== SYNGAP1 – Ras/Rap GTPase-activating protein SynGAP, Homo sapiens ==

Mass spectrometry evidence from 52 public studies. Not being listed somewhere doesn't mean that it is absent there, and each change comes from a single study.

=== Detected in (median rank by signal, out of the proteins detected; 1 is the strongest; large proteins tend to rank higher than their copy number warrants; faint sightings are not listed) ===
  prefrontal cortex | no. 250 of 5000 (2 studies, 240 to 260)
  perirhinal cortex | no. 260 of 4900 (1 study)
  entorhinal cortex | no. 280 of 4800 (1 study)
  bronchial epithelial cells | no. 400 of 3700 (1 study)
  hippocampus | no. 480 of 4100 (4 studies, 280 to 1200)
  temporal cortex | no. 530 of 4800 (2 studies, 380 to 680)
  cerebral cortex | no. 780 of 5500 (5 studies, 320 to 2300)
  temporal lobe | no. 730 of 3800 (1 study)
  motor cortex | no. 750 of 3000 (1 study)
  CA1 region of hippocampus | no. 1000 of 5300 (1 study)
  middle temporal gyrus | no. 790 of 3200 (1 study)
  dentate gyrus | no. 1000 of 4900 (1 study)
  sensorimotor cortex | no. 910 of 3200 (1 study)
  brain | no. 1100 of 4500 (4 studies, 1100 to 3800)
  frontal cortex | no. 1100 of 3900 (4 studies, 260 to 2400)
  parietal cortex | no. 1100 of 3700 (1 study)
  occipital cortex | no. 1300 of 3800 (1 study)
  olfactory bulb | no. 1100 of 2700 (1 study)
  amygdala | no. 1000 of 1700 (1 study)
  SCC61 cells | no. 1900 of 3300 (1 study)
  Purkinje cells | no. 2100 of 3400 (1 study)
  cerebellum | no. 2200 of 3500 (2 studies, 2100 to 2300)
  induced neurons | no. 4100 of 7800 (2 studies, 3500 to 4600)
  iPSC-derived cortical neurons | no. 3400 of 5500 (2 studies, 2400 to 4400)
  iPSC-derived dopaminergic neurons | no. 4700 of 8800 (1 study)
  HaCaT cells (Homo sapiens with Human alphaherpesvirus 1) | no. 4400 of 6600 (1 study)
  iPSC-derived neurons | no. 4800 of 7600 (2 studies, 4500 to 5200)
  D283 Med cells | no. 6600 of 9600 (1 study)

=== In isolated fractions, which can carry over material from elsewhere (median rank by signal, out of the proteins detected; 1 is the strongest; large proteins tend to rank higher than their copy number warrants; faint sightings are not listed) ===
  angular gyrus, sarkosyl-insoluble fraction | no. 74 of 7500 (1 study)
  cerebral cortex, insoluble fraction | no. 67 of 1200 (1 study)
  brain, sarkosyl-insoluble fraction | no. 120 of 2500 (1 study)
  cerebral cortex, synaptoneurosomes | no. 180 of 5400 (1 study)
  hippocampus, extracellular vesicles | no. 92 of 870 (1 study)
  angular gyrus, Sarkosyl-soluble fraction | no. 250 of 4000 (1 study)
  cerebral cortex, sarkosyl-insoluble fraction | no. 200 of 1800 (1 study)
  cerebral cortex, microvessels | no. 590 of 6100 (1 study)
  caudate nucleus, extracellular vesicles | no. 230 of 840 (1 study)
  hippocampus, lysis buffer extract | no. 1000 of 4300 (1 study)

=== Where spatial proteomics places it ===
  centrosome | HEK293 cells

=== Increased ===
  cortical organoids (IDMA medium) vs undifferentiated iPSCs [10-week cortical organoids differentiated from human induced pluripotent stem cells vs human induced pluripotent stem cells (UCLiOO017-A-1 line)]: quantified only in IDMA organoid (n=3)
  cortical organoids (BrainPhys medium) vs undifferentiated iPSCs [10-week cortical organoids differentiated from human induced pluripotent stem cells vs human induced pluripotent stem cells (UCLiOO017-A-1 line)]: quantified only in BrainPhys organoid (n=3)
  Ngn2-induced neurons (18 days) vs hiPSCs [human hiPSC-derived Ngn2-induced neurons vs human hiPSCs]: 25-fold (n=2)
  day 8 vs day 0 of neuronal differentiation [H9 human embryonic stem cells differentiating into induced neurons by NGN2 induction]: 1.4-fold (n=2)
  day 10 vs day 0 of neuronal differentiation [H9 human embryonic stem cells differentiating into induced neurons by NGN2 induction]: 1.8-fold (n=2)
  day 12 vs day 0 of neuronal differentiation [H9 human embryonic stem cells differentiating into induced neurons by NGN2 induction]: 1.9-fold (n=2)
  day 7 of neuronal induction vs undifferentiated iPSCs [human iPSC-derived cells carrying doxycycline-inducible NGN2, cultured feeder-free]: quantified only in Day 7 neurons (n=3)
  day 14 of neuronal induction vs undifferentiated iPSCs [human iPSC-derived cells carrying doxycycline-inducible NGN2, cultured feeder-free]: quantified only in Day 14 neurons (n=3)
  day 3 of neuronal differentiation vs undifferentiated iPSCs [human KOLF2.1J iPSCs differentiated into neurons in culture]: 1.8-fold (n=5)
  day 7 of neuronal differentiation vs undifferentiated iPSCs [human KOLF2.1J iPSCs differentiated into neurons in culture]: 3.5-fold (n=5)
  day 10 of neuronal differentiation vs undifferentiated iPSCs [human KOLF2.1J iPSCs differentiated into neurons in culture]: 3.8-fold (n=5)
  day 14 of neuronal differentiation vs undifferentiated iPSCs [human KOLF2.1J iPSCs differentiated into neurons in culture]: 4.1-fold (n=5); this study has 2 more such comparisons
  day 90 vs day 60 [intact dorsal forebrain-enriched telencephalic organoids grown from human H9 embryonic stem cells]: 1.7-fold (n=3)

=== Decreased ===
  day 1 vs day 0 of neuronal differentiation [H9 human embryonic stem cells differentiating into induced neurons by NGN2 induction]: 1.3-fold (n=2)
  HTT antisense oligonucleotide vs non-targeting control antisense oligonucleotide [human iPSC-derived cortical neurons]: 6.1-fold (n=5)
  day 17 of differentiation vs day 0 [human induced pluripotent stem cells differentiated into keratinocytes in culture]: quantified only in Day 0 (n=5)
  H1N1 (MOI 5, 5 days) vs mock infection [human iPSC-derived (KOLF2.1J) neurons differentiated for 21 days]: 1.5-fold (n=3)
  semantic dementia vs non-demented controls [laser-microdissected grey matter of temporal cortex from human post-mortem brain]: 1.6-fold (n=22)

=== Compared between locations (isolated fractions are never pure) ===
  primary adipocytes vs stromal vascular fraction [Homo sapiens]: 1.7-fold higher (n=7)
  density fraction 7 (mitochondria-enriched EVs) vs fraction 4 (endo-lysosomal-enriched EVs) [extracellular vesicles isolated by density gradient from postmortem brain tissue of individuals with Alzheimer's disease]: 3.1-fold higher (n=8)
  density fraction 8 vs fraction 1 [extracellular vesicles isolated by density gradient from postmortem brain tissue of individuals with Alzheimer's disease]: 5.6-fold higher (n=5)
  isolated cerebral vessels vs bulk cortical tissue [cortical brain tissue of healthy adult humans]: 2.3-fold lower (n=4)
  white matter vs cortex in control brain [laser-microdissected formalin-fixed post-mortem human brain tissue]: 310-fold lower (n=3)